**ung – Uracil-DNA glycosylase, Bacteroides thetaiotaomicron**

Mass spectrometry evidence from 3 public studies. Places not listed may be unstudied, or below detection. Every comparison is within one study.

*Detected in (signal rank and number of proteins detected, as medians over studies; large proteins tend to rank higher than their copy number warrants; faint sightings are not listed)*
- cultured cells; #740 of 2000 (1 study)
- cultured cells (Bacteroides thetaiotaomicron with Agathobacter rectalis); #800 of 2000 (1 study)

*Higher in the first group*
- Bacteroides thetaiotaomicron VPI-5482 cultures in minimal medium; egg-white protein vs glucose as sole carbon source: 4.9x (n=3)
- Bacteroides thetaiotaomicron VPI-5482 cultures in minimal medium; mucin vs glucose as sole carbon source: 4.3x (n=3)
- Bacteroides thetaiotaomicron VPI-5482 cultures in minimal medium; soy protein vs glucose as sole carbon source: 5x (n=3)
- Bacteroides thetaiotaomicron VPI-5482 cultures in minimal medium; yeast protein vs glucose as sole carbon source: 6x (n=3)
- whole cells of Bacteroides thetaiotaomicron VPI-5482; BT1221 (G6PDH) deletion vs wild type: 1.7x (n=6)